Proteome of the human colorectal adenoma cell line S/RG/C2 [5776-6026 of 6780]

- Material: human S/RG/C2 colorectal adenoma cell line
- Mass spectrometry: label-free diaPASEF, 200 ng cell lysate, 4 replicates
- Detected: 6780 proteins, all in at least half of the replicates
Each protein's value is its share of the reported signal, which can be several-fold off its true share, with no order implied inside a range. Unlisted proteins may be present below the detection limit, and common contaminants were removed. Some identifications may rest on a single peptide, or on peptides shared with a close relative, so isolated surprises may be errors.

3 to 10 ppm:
- ABCA7
- ABCD4
- ABHD17B
- ADAM22
- ADCY3
- ALAS1
- ALPI
- ALPP
- AMD1
- ANAPC1
- ANGEL2
- ANKLE2
- ANO1
- AP5M1
- ARHGAP35
- ATG16L1
- ATL1
- ATP6V1H
- AXIN2
- B3GALT5
- BAG5
- BBX
- BCAP29
- BCKDK
- BICD2
- BIRC2
- BORA
- BPGM
- BRIX1
- CADM4
- CALM1
- CAMK2G
- CASP10
- CCDC59
- CDK5RAP2
- CENPB
- CENPK
- CENPV
- CHST14
- CHTF18
- CHTF8
- CLASRP
- CMPK2
- CNOT11
- CNOT7
- COL6A1
- COMP
- COQ8B
- CPSF3
- CRACR2A
- CSPP1
- CTNNA2
- CYFIP2
- DAAM1
- DAPK3
- DCK
- DDB2
- DENND1A
- DENND4A
- DESI2
- DHRS13
- DHX8
- DUS2
- E2F3
- ERCC6
- EXOSC9
- FAM110C
- FAM53B
- FAM76A
- FASTKD1
- FBRSL1
- FBXL20
- FCGR1A
- FER
- FHIP2A
- FLRT3
- FOCAD
- FOXA2
- FRMD3
- GEMIN4
- GGCX
- GON4L
- GPAT3
- GPBP1L1
- GPR108
- GSDMB
- GTF2E2
- HAUS3
- HAUS4
- HAUS6
- HDAC3
- HDAC4
- HGD
- HSP90AB4P
- HSPA12A
- HSPG2
- INPP5K
- IPO8
- IRS1
- JKAMP
- KANK2
- KATNA1
- KAZN
- KIAA1549
- KIFBP
- KMT2A
- KRTDAP
- LATS1
- LDAF1
- LENG8
- LNX1
- LRWD1
- MANBAL
- MAP1B
- MAP4K4
- MBD1
- MFAP3L
- MIER3
- MINDY2
- MKLN1
- MLLT3
- MOCS3
- MON1B
- MRC2
- MSN
- MTFR1L
- MTR
- MYD88
- NCK2
- NDST1
- NHEJ1
- NHERF2
- NOA1
- NSMCE1
- NT5DC3
- NUDT12
- NUP205
- NUP210
- PACC1
- PDCD2
- PIBF1
- PIP4K2A
- PIPSL
- PJA2
- PLEKHF2
- PMM1
- POGLUT2
- POLD3
- POLR2G
- POLR2K
- PPIL2
- PPIP5K2
- PPP1R14C
- PROSER2
- PROX1
- PRUNE1
- PSEN2
- PTPRB
- QRSL1
- RAB3IP
- RABGGTA
- RAD51AP1
- RANBP9
- RAP2A
- RAPGEF6
- RBBP5
- RBBP6
- RBM4
- RICTOR
- RIOK1
- RIOX2
- RIPK1
- RMDN2
- RNASE6
- RNASEH1
- RPP30
- RPS19BP1
- RRM1
- RSL24D1
- RTF2
- RUNDC1
- RUNX1
- SASH1
- SEC24D
- SERPINA10
- SERPINI1
- SH3D19
- SLC20A2
- SLC25A15
- SLC35C2
- SLC51A
- SMC4
- SNX18
- SPICE1
- SPIN1
- SPRYD7
- SREBF2
- STAMBPL1
- STAU2
- STIM2
- STRIP1
- SUPV3L1
- SWSAP1
- TADA1
- TAOK2
- TARBP2
- TASP1
- TBC1D23
- TBXAS1
- TCEA3
- TESC
- TFPT
- TINAGL1
- TMEM168
- TMEM236
- TNPO3
- TRMT1
- TRMT5
- TSPAN7
- TUBGCP3
- TUBGCP4
- TVP23C
- UBR3
- UBR5
- UGGT2
- UNC119
- UPRT
- USP17L3/USP17L5/USP17L15/…
- USP54
- UTP15
- UTP18
- VCF1
- VPS54
- WAPL
- XAB2
- XDH
- XPO7
- ZBED3
- ZC3HAV1L
- ZCCHC3
- ZDHHC6
- ZFP36L1
- ZKSCAN1
- ZMIZ1
- ZNF185
- ZNF592
- ZNF655
- ZNF688
- ZNF800
- ZSCAN26
- ZZZ3